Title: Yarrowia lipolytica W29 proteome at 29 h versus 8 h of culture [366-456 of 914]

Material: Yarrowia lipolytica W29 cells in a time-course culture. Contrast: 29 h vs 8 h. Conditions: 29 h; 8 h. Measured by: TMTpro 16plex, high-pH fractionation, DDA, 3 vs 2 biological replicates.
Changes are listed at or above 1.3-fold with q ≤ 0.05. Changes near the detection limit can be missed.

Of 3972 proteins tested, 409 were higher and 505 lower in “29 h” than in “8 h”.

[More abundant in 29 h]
  YALI_ATCC20460_E014030.1 (Note:Similar to HIS3 Imidazoleglycerol-phosphate dehydratase (Komagataella pastoris)); 1.6x, 3/3 agree, q=0.03
  YALI_ATCC20460_E000730.1 (Note:Protein of unknown function); 1.6x, 3/3 agree, q=0.02
  YALI_ATCC20460_E012590.1 (Note:Similar to SPAC3H5.09c UPF0648 protein C3H5.09c (Schizosaccharomyces pombe (strain 972 / ATCC 24843))); 1.6x, 3/3 agree, q=0.01
  YALI_ATCC20460_C008360.1 (Note:Similar to HSP31 Glutathione-independent glyoxalase HSP31 (Saccharomyces cerevisiae (strain ATCC 204508 / S288c))); 1.6x, 3/3 agree, q=0.01
  YALI_ATCC20460_E008880.1 (Note:Similar to SPBC1711.03 ER membrane protein complex subunit 3 (Schizosaccharomyces pombe (strain 972 / ATCC 24843))); 1.6x, 3/3 agree, q=0.02
  YALI_ATCC20460_F010060.1 (Note:Similar to ITR2 Myo-inositol transporter 2 (Saccharomyces cerevisiae (strain ATCC 204508 / S288c))); 1.6x, 3/3 agree, q=0.02
  YALI_ATCC20460_E006840.1 (Note:Similar to YKL133C Protein MRG3-like (Saccharomyces cerevisiae (strain ATCC 204508 / S288c))); 1.6x, 3/3 agree, q=0.01
  YALI_ATCC20460_F007990.1 (Note:Protein of unknown function); 1.6x, 3/3 agree, q=0.03
  YALI_ATCC20460_F004790.1 (Note:Protein of unknown function); 1.6x, 3/3 agree, q=0.03
  YALI_ATCC20460_B002550.1 (Note:Similar to CAALFM_C210720CA Probable magnesium transporter (Candida albicans (strain SC5314 / ATCC MYA-2876))); 1.6x, 3/3 agree, q=0.03
  YALI_ATCC20460_F006450.1 (Note:Similar to ZRT101 Zinc-regulated transporter 1 (Candida albicans (strain SC5314 / ATCC MYA-2876))); 1.6x, 3/3 agree, q=0.02
  YALI_ATCC20460_B000340.1 (Note:Protein of unknown function); 1.6x, 3/3 agree, q=0.01
  GPI10 (Note:Similar to GPI10 GPI mannosyltransferase 3 (Yarrowia lipolytica (strain CLIB 122 / E 150))); 1.6x, 3/3 agree, q=0.02
  BOS1 (Note:Similar to BOS1 Protein transport protein BOS1 (Yarrowia lipolytica (strain CLIB 122 / E 150))); 1.6x, 3/3 agree, q=0.02
  ATG13 (Note:Similar to ATG13 Autophagy-related protein 13 (Yarrowia lipolytica (strain CLIB 122 / E 150))); 1.6x, 3/3 agree, q=0.02
  YALI_ATCC20460_E012730.1 (Note:Similar to TCB1 Tricalbin-1 (Saccharomyces cerevisiae (strain ATCC 204508 / S288c))); 1.6x, 3/3 agree, q=0.008
  YALI_ATCC20460_F008970.1 (Note:Similar to ATG44 Mitofissin (Saccharomyces cerevisiae (strain ATCC 204508 / S288c))); 1.6x, 3/3 agree, q=0.02
  YALI_ATCC20460_E009550.1 (Note:Similar to SSO1 Protein SSO1 (Saccharomyces cerevisiae (strain ATCC 204508 / S288c))); 1.6x, 3/3 agree, q=0.02
  YALI_ATCC20460_E006070.1 (Note:Protein of unknown function); 1.6x, 3/3 agree, q=0.006
  YALI_ATCC20460_F009320.1 (Note:Similar to CSC1 Calcium permeable stress-gated cation channel 1 (Saccharomyces cerevisiae (strain ATCC 204508 / S288c))); 1.6x, 3/3 agree, q=0.04
  YALI_ATCC20460_C000190.1 (Note:Similar to DNF1 Phospholipid-transporting ATPase DNF1 (Saccharomyces cerevisiae (strain ATCC 204508 / S288c))); 1.6x, 3/3 agree, q=0.02
  YALI_ATCC20460_D011200.1 (Note:Protein of unknown function); 1.6x, 3/3 agree, q=0.02
  YALI_ATCC20460_C000210.1 (Note:Protein of unknown function); 1.6x, 3/3 agree, q=0.02
  YALI_ATCC20460_E008070.1 (Note:Protein of unknown function); 1.6x, 3/3 agree, q=0.03
  CWC21 (Note:Similar to CWC21 Pre-mRNA-splicing factor CWC21 (Yarrowia lipolytica (strain CLIB 122 / E 150))); 1.6x, 3/3 agree, q=0.01
  YALI_ATCC20460_D002620.1 (Note:Similar to ERD2 ER lumen protein-retaining receptor (Kluyveromyces lactis (strain ATCC 8585 / CBS 2359 / DSM 70799 / NBRC 1267 / NRRL Y-1140 / WM37))); 1.6x, 3/3 agree, q=0.03
  YALI_ATCC20460_D009970.1 (Note:Similar to YNL320W Uncharacterized membrane protein YNL320W (Saccharomyces cerevisiae (strain ATCC 204508 / S288c))); 1.6x, 3/3 agree, q=0.03
  YALI_ATCC20460_B002280.1 (Note:Similar to UGO1 Mitochondrial fusion and transport protein UGO1 (Saccharomyces cerevisiae (strain ATCC 204508 / S288c))); 1.6x, 3/3 agree, q=0.05
  YALI_ATCC20460_E010150.1 (Note:Similar to YALI0E24651g Pheromone-regulated membrane protein 10 (Yarrowia lipolytica (strain CLIB 122 / E 150))); 1.6x, 3/3 agree, q=0.02
  TAH18 (Note:Similar to TAH18 NADPH-dependent diflavin oxidoreductase 1 (Yarrowia lipolytica (strain CLIB 122 / E 150))); 1.5x, 3/3 agree, q=0.01
  YALI_ATCC20460_E003330.1 (Note:Similar to EO 2-methylene-furan-3-one reductase (Solanum lycopersicum)); 1.5x, 3/3 agree, q=0.02
  YALI_ATCC20460_D000090.1 (Note:Protein of unknown function); 1.5x, 3/3 agree, q=0.03
  YALI_ATCC20460_E010870.1 (Note:Protein of unknown function); 1.5x, 3/3 agree, q=0.04
  YALI_ATCC20460_E010320.1 (Note:Protein of unknown function); 1.5x, 3/3 agree, q=0.02
  COQ2 (Note:Similar to COQ2 4-hydroxybenzoate polyprenyltransferase, mitochondrial (Saccharomyces cerevisiae (strain ATCC 204508 / S288c))); 1.5x, 3/3 agree, q=0.01
  YALI_ATCC20460_B005820.1 (Note:Similar to nrk1 Nicotinamide riboside kinase (Schizosaccharomyces pombe (strain 972 / ATCC 24843))); 1.5x, 3/3 agree, q=0.02
  YALI_ATCC20460_D002900.1 (Note:Similar to PRR1 Serine/threonine-protein kinase PRR1 (Saccharomyces cerevisiae (strain ATCC 204508 / S288c))); 1.5x, 3/3 agree, q=0.05
  YALI_ATCC20460_D007510.1 (Note:Similar to ISC1 Inositol phosphosphingolipids phospholipase C (Saccharomyces cerevisiae (strain ATCC 204508 / S288c))); 1.5x, 3/3 agree, q=0.03
  YALI_ATCC20460_C002220.1 (Note:Similar to SPBC1703.13c Probable mitochondrial phosphate carrier protein (Schizosaccharomyces pombe (strain 972 / ATCC 24843))); 1.5x, 3/3 agree, q=0.02
  YALI_ATCC20460_D007240.1 (Note:Protein of unknown function); 1.5x, 3/3 agree, q=0.03
  YALI_ATCC20460_D003810.1 (Note:Protein of unknown function); 1.5x, 3/3 agree, q=0.01
  YALI_ATCC20460_B007750.1 (Note:Similar to ECM25 Protein ECM25 (Saccharomyces cerevisiae (strain ATCC 204508 / S288c))); 1.5x, 3/3 agree, q=0.03
  YALI_ATCC20460_F010270.1 (Note:Similar to RCF2 Respiratory supercomplex factor 2, mitochondrial (Saccharomyces cerevisiae (strain ATCC 204508 / S288c))); 1.5x, 3/3 agree, q=0.04
  YALI_ATCC20460_E002260.1 (Note:Similar to SPCC1672.01 Probable histidinol-phosphatase (Schizosaccharomyces pombe (strain 972 / ATCC 24843))); 1.5x, 3/3 agree, q=0.01
  CWC25 (Note:Similar to CWC25 Pre-mRNA-splicing factor CWC25 (Yarrowia lipolytica (strain CLIB 122 / E 150))); 1.5x, 3/3 agree, q=0.04
  YALI_ATCC20460_E014120.1 (Note:Similar to YBR056W Uncharacterized glycosyl hydrolase YBR056W (Saccharomyces cerevisiae (strain ATCC 204508 / S288c))); 1.5x, 3/3 agree, q=0.02

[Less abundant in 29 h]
  YALI_ATCC20460_F006060.1 (Note:Similar to RPS17B Small ribosomal subunit protein eS17 (Candida albicans (strain SC5314 / ATCC MYA-2876))); 1.7x, 3/3 agree, q=0.005
  YALI_ATCC20460_E006510.1 (Note:Similar to Adhfe1 Hydroxyacid-oxoacid transhydrogenase, mitochondrial (Rattus norvegicus)); 1.7x, 3/3 agree, q=0.005
  YALI_ATCC20460_C003520.1 (Note:Protein of unknown function); 1.7x, 3/3 agree, q=0.02
  ADK2 (Note:Similar to ADK2 GTP:AMP phosphotransferase, mitochondrial (Saccharomyces cerevisiae)); 1.7x, 3/3 agree, q=0.007
  RPS4 (Note:Similar to RPS4 Small ribosomal subunit protein eS4 (Yarrowia lipolytica (strain CLIB 122 / E 150))); 1.7x, 3/3 agree, q=0.005
  YALI_ATCC20460_F006190.1 (Note:Similar to CNTE1 Acyl-CoA hydrolase 1 (Arabidopsis thaliana)); 1.7x, 3/3 agree, q=0.02
  PAY32 (Note:Similar to PAY32 Peroxisomal targeting signal receptor (Yarrowia lipolytica (strain CLIB 122 / E 150))); 1.7x, 3/3 agree, q=0.008
  N7BM (Note:Similar to N7BM NADH dehydrogenase [ubiquinone] 1 alpha subcomplex subunit N7BM (Yarrowia lipolytica (strain CLIB 122 / E 150))); 1.7x, 3/3 agree, q=0.006
  YALI_ATCC20460_B003150.1 (Note:Similar to SUP35 Eukaryotic peptide chain release factor GTP-binding subunit (Candida maltosa)); 1.7x, 3/3 agree, q=0.006
  YALI_ATCC20460_B008560.1 (Note:Similar to RPL28 Large ribosomal subunit protein uL15 (Saccharomyces cerevisiae (strain ATCC 204508 / S288c))); 1.7x, 3/3 agree, q=0.008
  YALI_ATCC20460_E004730.1 (Note:Similar to met8 Siroheme biosynthesis protein met8 (Schizosaccharomyces pombe (strain 972 / ATCC 24843))); 1.7x, 3/3 agree, q=0.01
  YALI_ATCC20460_F006840.1 (Note:Similar to amdS Acetamidase (Aspergillus oryzae (strain ATCC 42149 / RIB 40))); 1.7x, 3/3 agree, q=0.01
  YALI_ATCC20460_B001230.1 (Note:Similar to FAHD2A Oxaloacetate tautomerase FAHD2A, mitochondrial (Bos taurus)); 1.7x, 3/3 agree, q=0.006
  YALI_ATCC20460_B002300.1 (Note:Similar to RPL27A Large ribosomal subunit protein eL27A (Saccharomyces cerevisiae (strain ATCC 204508 / S288c))); 1.7x, 3/3 agree, q=0.006
  HFD3 (Note:Similar to ALDH3B1 Aldehyde dehydrogenase family 3 member B1 (Bos taurus)); 1.6x, 3/3 agree, q=0.02
  YALI_ATCC20460_D001270.1 (Note:Similar to ILV5 Ketol-acid reductoisomerase, mitochondrial (Saccharomyces cerevisiae (strain ATCC 204508 / S288c))); 1.6x, 3/3 agree, q=0.01
  YALI_ATCC20460_E002250.1 (Note:Similar to YHR020W Putative proline--tRNA ligase YHR020W (Saccharomyces cerevisiae (strain ATCC 204508 / S288c))); 1.6x, 3/3 agree, q=0.005
  YALI_ATCC20460_D009430.1 (Note:Similar to MRPL25 Large ribosomal subunit protein mL59 (Saccharomyces cerevisiae (strain ATCC 204508 / S288c))); 1.6x, 3/3 agree, q=0.009
  YALI_ATCC20460_B005040.1 (Note:Similar to RPS16 Small ribosomal subunit protein uS9 (Candida glabrata (strain ATCC 2001 / BCRC 20586 / JCM 3761 / NBRC 0622 / NRRL Y-65 / CBS 138))); 1.6x, 3/3 agree, q=0.008
  YALI_ATCC20460_D005710.1 (Note:Similar to sum2 Protein sum2 (Schizosaccharomyces pombe (strain 972 / ATCC 24843))); 1.6x, 3/3 agree, q=0.01
  YALI_ATCC20460_D004350.1 (Note:Similar to YMR315W Uncharacterized protein YMR315W (Saccharomyces cerevisiae (strain ATCC 204508 / S288c))); 1.6x, 3/3 agree, q=0.005
  YALI_ATCC20460_D000310.1 (Note:Protein of unknown function); 1.6x, 3/3 agree, q=0.03
  YALI_ATCC20460_F002510.1 (Note:Similar to RPS15 Small ribosomal subunit protein uS19 (Candida albicans (strain SC5314 / ATCC MYA-2876))); 1.6x, 3/3 agree, q=0.007
  YALI_ATCC20460_B003330.1 (Note:Similar to REH1 Cytoplasmic 60S subunit biogenesis factor REH1 (Saccharomyces cerevisiae (strain ATCC 204508 / S288c))); 1.6x, 3/3 agree, q=0.01
  YALI_ATCC20460_B005580.1 (Note:Similar to YDR514C Uncharacterized protein YDR514C (Saccharomyces cerevisiae (strain ATCC 204508 / S288c))); 1.6x, 3/3 agree, q=0.02
  YALI_ATCC20460_C001490.1 (Note:Similar to RPS25B Small ribosomal subunit protein eS25 (Candida albicans (strain SC5314 / ATCC MYA-2876))); 1.6x, 3/3 agree, q=0.006
  YALI_ATCC20460_F013000.1 (Note:Similar to mrt4 Ribosome assembly factor mrt4 (Neurospora crassa (strain ATCC 24698 / 74-OR23-1A / CBS 708.71 / DSM 1257 / FGSC 987))); 1.6x, 3/3 agree, q=0.009
  YALI_ATCC20460_F011750.1; 1.6x, 3/3 agree, q=0.02
  EGD1 (Note:Similar to EGD1 Nascent polypeptide-associated complex subunit beta (Yarrowia lipolytica (strain CLIB 122 / E 150))); 1.6x, 3/3 agree, q=0.02
  YALI_ATCC20460_E008610.1 (Note:Similar to ARO8 Aromatic/aminoadipate aminotransferase 1 (Saccharomyces cerevisiae (strain ATCC 204508 / S288c))); 1.6x, 3/3 agree, q=0.01
  YALI_ATCC20460_E012790.1 (Note:Similar to mrps8 Small ribosomal subunit protein uS8m (Schizosaccharomyces pombe (strain 972 / ATCC 24843))); 1.6x, 3/3 agree, q=0.01
  DRE2 (Note:Similar to DRE2 Fe-S cluster assembly protein DRE2 (Yarrowia lipolytica (strain CLIB 122 / E 150))); 1.6x, 3/3 agree, q=0.04
  YALI_ATCC20460_A000960.1 (Note:Similar to NUO2 NADH-ubiquinone oxidoreductase subunit NUO2 (Candida albicans (strain SC5314 / ATCC MYA-2876))); 1.6x, 3/3 agree, q=0.006
  YALI_ATCC20460_D000700.1 (Note:Similar to YNL134C Uncharacterized protein YNL134C (Saccharomyces cerevisiae (strain ATCC 204508 / S288c))); 1.6x, 3/3 agree, q=0.03
  YALI_ATCC20460_F000690.1 (Note:Similar to CIMG_07932 Putative ribose 5-phosphate isomerase (Coccidioides immitis (strain RS))); 1.6x, 3/3 agree, q=0.007
  YALI_ATCC20460_B000710.1 (Note:Similar to pip Proline iminopeptidase (Aeromonas sobria)); 1.6x, 3/3 agree, q=0.007
  PRT1 (Note:Similar to PRT1 Eukaryotic translation initiation factor 3 subunit B (Yarrowia lipolytica (strain CLIB 122 / E 150))); 1.6x, 3/3 agree, q=0.006
  RPS0 (Note:Similar to RPS0 Small ribosomal subunit protein uS2 (Yarrowia lipolytica (strain CLIB 122 / E 150))); 1.6x, 3/3 agree, q=0.008
  YALI_ATCC20460_F010070.1 (Note:Similar to GAL7 Galactose-1-phosphate uridylyltransferase (Kluyveromyces lactis (strain ATCC 8585 / CBS 2359 / DSM 70799 / NBRC 1267 / NRRL Y-1140 / WM37))); 1.6x, 3/3 agree, q=0.01
  YALI_ATCC20460_C009330.1 (Note:Similar to MRPS28 Small ribosomal subunit protein uS15m (Saccharomyces cerevisiae (strain ATCC 204508 / S288c))); 1.6x, 3/3 agree, q=0.02
  YALI_ATCC20460_D011290.1 (Note:Similar to ARG1 Argininosuccinate synthase (Saccharomyces cerevisiae (strain ATCC 204508 / S288c))); 1.6x, 3/3 agree, q=0.006
  YALI_ATCC20460_A005080.1 (Note:Similar to AZF1 Transcription factor AZF1 (Saccharomyces cerevisiae (strain ATCC 204508 / S288c))); 1.6x, 3/3 agree, q=0.05
  YALI_ATCC20460_D009510.1 (Note:Similar to APE2 Aminopeptidase 2 (Candida albicans (strain SC5314 / ATCC MYA-2876))); 1.6x, 3/3 agree, q=0.03
  YALI_ATCC20460_B008960.1 (Note:Protein of unknown function); 1.6x, 3/3 agree, q=0.009
  YALI_ATCC20460_D002270.1 (Note:Similar to RPL39 Large ribosomal subunit protein eL39 (Candida albicans (strain SC5314 / ATCC MYA-2876))); 1.6x, 3/3 agree, q=0.04